pfsec23 (Protein transport protein SEC23), Plasmodium falciparum

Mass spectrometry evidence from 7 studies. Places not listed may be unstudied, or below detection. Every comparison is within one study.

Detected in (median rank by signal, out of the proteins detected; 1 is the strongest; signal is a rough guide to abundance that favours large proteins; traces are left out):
- asexual blood stage (Plasmodium falciparum with Homo sapiens) — no. 520 of 5900 (1 study)
- stage V gametocytes — no. 520 of 2300 (1 study)
- cultured cells — no. 680 of 3800 (2 studies, 430 to 930)
- gametocytes — no. 870 of 3300 (2 studies, 830 to 910)

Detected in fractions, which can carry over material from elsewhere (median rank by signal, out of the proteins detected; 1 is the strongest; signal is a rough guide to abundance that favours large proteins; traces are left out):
- gametocytes, 45-60% sucrose fraction — no. 470 of 1700 (1 study)

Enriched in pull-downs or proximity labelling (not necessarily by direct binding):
- rapalog-induced miniTurbo recruitment to PfVAP vs no rapalog — streptavidin pull-downs from Plasmodium falciparum 3D7 blood-stage parasites expressing 2xFKBP-PfVAP and FRB-miniTurbo — 2.2x (n=3)